# PBEF1, Nicotinamide phosphoribosyltransferase in Gallus gallus

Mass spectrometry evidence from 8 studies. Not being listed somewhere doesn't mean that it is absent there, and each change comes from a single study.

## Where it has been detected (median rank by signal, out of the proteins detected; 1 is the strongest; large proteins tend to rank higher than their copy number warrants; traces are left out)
* breast muscle	no. 210 of 1300 (1 study)
* DT40 cells	no. 890 of 6100 (1 study)
* bursa of Fabricius (Gallus gallus with Reticuloendotheliosis virus)	no. 1100 of 5600 (1 study)
* chondrogenic micromass culture	no. 1100 of 5900 (1 study)
* liver	no. 690 of 1200 (1 study)
* midbrain	no. 1700 of 5800 (1 study)

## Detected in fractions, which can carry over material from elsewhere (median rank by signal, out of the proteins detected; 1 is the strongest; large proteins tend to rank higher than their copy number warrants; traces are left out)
* pectoralis major muscle, sarcoplasmic reticulum	no. 460 of 1700 (1 study)

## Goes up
* chondrogenic micromass cultures from chicken embryonic limb bud chondroprogenitor cells; day 15 vs day 1 of chondrogenic culture: 1.5× (n=3)

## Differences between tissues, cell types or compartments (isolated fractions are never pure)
* Gallus gallus embryo cells; migrasomes (collagen) vs cell body: 1.6× lower (n=3)
* Gallus gallus embryo cells; migrasomes (trypsin) vs cell body: 1.6× lower (n=2)